# MLC1 (Membrane protein MLC1), Homo sapiens

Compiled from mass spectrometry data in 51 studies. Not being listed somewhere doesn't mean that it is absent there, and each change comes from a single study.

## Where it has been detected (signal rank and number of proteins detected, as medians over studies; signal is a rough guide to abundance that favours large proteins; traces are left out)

  brainstem | rank 520 of 4000 (1 study)
  metastatic pancreatic ductal adenocarcinoma tumor | rank 940 of 7000 (1 study)
  entorhinal cortex | rank 810 of 4800 (1 study)
  hippocampus | rank 860 of 4200 (3 studies, 660 to 1800)
  CA1 region of hippocampus | rank 1000 of 5300 (1 study)
  temporal cortex | rank 1000 of 4800 (2 studies, 1000 to 1100)
  perirhinal cortex | rank 1100 of 4900 (1 study)
  white matter | rank 960 of 3100 (4 studies, 670 to 1200)
  dentate gyrus | rank 1200 of 4900 (1 study)
  brain | rank 1200 of 4700 (3 studies, 1200 to 2300)
  olfactory bulb | rank 1000 of 3000 (2 studies, 300 to 1800)
  prefrontal cortex | rank 1300 of 5000 (2 studies, 680 to 2000)
  high-grade glioma | rank 1200 of 3500 (2 studies, 1000 to 1300)
  medulla oblongata | rank 1100 of 2900 (1 study)
  temporal lobe | rank 1300 of 3800 (1 study)
  parietal cortex | rank 1300 of 3700 (1 study)
  cerebellum | rank 1500 of 3700 (5 studies, 950 to 2100)
  substantia nigra | rank 1800 of 5000 (2 studies, 930 to 2600)
  occipital cortex | rank 1500 of 3800 (1 study)
  frontal cortex | rank 1600 of 4100 (3 studies, 1100 to 4000)
  premotor cortex | rank 1600 of 3700 (1 study)
  motor cortex | rank 1500 of 3000 (1 study)
  differentiated neural progenitor cells | rank 2200 of 5900 (1 study)
  platelets | rank 1900 of 3600 (2 studies, 1700 to 2100)
  cerebral cortex | rank 2400 of 5500 (5 studies, 1300 to 3600)
  HL-60 cells | rank 2500 of 5700 (1 study)
  hippocampal graft (Homo sapiens with Mus musculus) | rank 2900 of 7600 (1 study)
  KG-1 cells | rank 3100 of 6000 (1 study)
  KG-1a cells | rank 3200 of 6000 (1 study)
  THP-1 cells | rank 3300 of 6200 (3 studies, 3100 to 3700)
  PLB-985 cells | rank 3300 of 5900 (1 study)
  LGG275 astrocytoma cells | rank 3100 of 5300 (1 study)
  TEX cells | rank 3600 of 6800 (1 study)
  EOL-1 cells | rank 3400 of 5900 (1 study)
  peripheral blood mononuclear cells | rank 3600 of 6300 (1 study)
  NB4 cells | rank 4200 of 6000 (1 study)
  KBM-7 cells | rank 4700 of 7500 (1 study)
  NCI-H929 cells | rank 5600 of 8500 (1 study)
  JJN-3 cells | rank 5800 of 8400 (1 study)

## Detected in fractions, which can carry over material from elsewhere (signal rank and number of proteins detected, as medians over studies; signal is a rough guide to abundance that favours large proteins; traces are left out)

  brain white matter, myelin | rank 620 of 4600 (1 study)
  spinal cord, synaptoneurosomes | rank 930 of 5500 (1 study)
  angular gyrus, Sarkosyl-soluble fraction | rank 1100 of 4000 (1 study)
  angular gyrus, sarkosyl-insoluble fraction | rank 1900 of 7500 (1 study)

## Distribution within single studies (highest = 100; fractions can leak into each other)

  HL-60 cells 100, KG-1 cells 61, KG-1a cells 55, EOL-1 cells 54, down to SET-2 cells 15
  Kasumi-10 cells 100, PEER cells 46, ALL-PO cells 43, SUP-B15 cells 40, down to HPB-ALL cells 3

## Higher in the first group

  synaptosomes from postmortem human frontal cortex | C9ORF72 frontotemporal dementia vs control | 2.1-fold (n=10)
  human ReNcell neural stem cells differentiated into neurons | day 3 vs day 0 of neuronal induction, 2D culture | 1.9-fold (n=2)
  human ReNcell neural stem cells differentiated into neurons | day 8 vs day 0 of neuronal induction, 2D culture | 2.2-fold (n=2)
  human ReNcell neural stem cells differentiated into neurons | day 18 vs day 0 of neuronal induction, 2D culture | 2.8-fold (n=2)
  human ReNcell neural stem cells differentiated into neurons | day 3 vs day 0 of neuronal induction, 3D culture | 1.5-fold (n=2); this study has 2 more such comparisons
  laser-microdissected grey matter of temporal cortex from human post-mortem brain | semantic dementia vs non-demented controls | 3-fold (n=22)
  laser-microdissected formalin-fixed post-mortem human brain tissue | MS chronic inactive lesion vs control white matter | 4.5-fold (n=3)

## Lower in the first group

  human HL-60 acute myeloid leukemia cells | venetoclax-azacitidine resistant subline vs parental | 5.5-fold (n=4)
  extracellular vesicles secreted by human MOLM-14 acute myeloid leukemia cells | 10 nM crenolanib plus 50 nM HPI-1 vs DMSO control | 2.6-fold (n=3)
  PMA-differentiated human THP-1 macrophages vs human THP-1 cells | PMA-differentiated M0 macrophages vs undifferentiated THP-1 monocytes | quantified only in THP-1 monocytes (n=3)

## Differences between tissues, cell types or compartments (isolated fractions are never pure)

  extracellular vesicles isolated by density gradient from postmortem brain tissue of individuals with Alzheimer's disease | density fraction 4 (endo-lysosomal-enriched EVs) vs fraction 1 (plasma membrane-enriched EVs) | 4.1-fold higher (n=8)
  extracellular vesicles isolated by density gradient from postmortem brain tissue of individuals with Alzheimer's disease | density fraction 8 vs fraction 1 | 4.7-fold higher (n=5)
  cortical brain tissue of healthy adult humans | isolated cerebral vessels vs bulk cortical tissue | 3.7-fold lower (n=4)